Bacillus subtilis ypuI – Uncharacterized protein YpuI [P35156]

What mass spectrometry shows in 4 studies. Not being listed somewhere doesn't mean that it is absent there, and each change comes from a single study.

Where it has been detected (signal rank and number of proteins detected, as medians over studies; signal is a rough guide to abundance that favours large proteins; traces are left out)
  cultured cells	no. 910 of 1700 (3 studies, 760 to 960)

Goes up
  ymcA deletion vs (p)ppGpp0 parent, late exponential phase, in Bacillus subtilis 168 cells grown in LB: 1.6× (n=4)

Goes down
  3% ethanol (60 min) vs untreated, in Bacillus subtilis PY79 wild-type cells: 2.5× (n=3)
  3% ethanol (60 min) vs untreated, in stressosome deletion strain, in Bacillus subtilis PY79 cells with clean deletion of rsbRA-rsbS and all other stressosome components: 3.4× (n=3)
  3% ethanol (60 min) vs untreated, in rsbRA/rsbS stop-codon strain, in Bacillus subtilis PY79 cells with stop codons in rsbRA and rsbS and deletion of other stressosome components: 3.9× (n=3)
  20 h vs 8 h of biofilm growth, in pellicle biofilm of Bacillus subtilis NCIB 3610: 2.1× (n=3)
  32 h vs 8 h of biofilm growth, in pellicle biofilm of Bacillus subtilis NCIB 3610: 4.4× (n=3)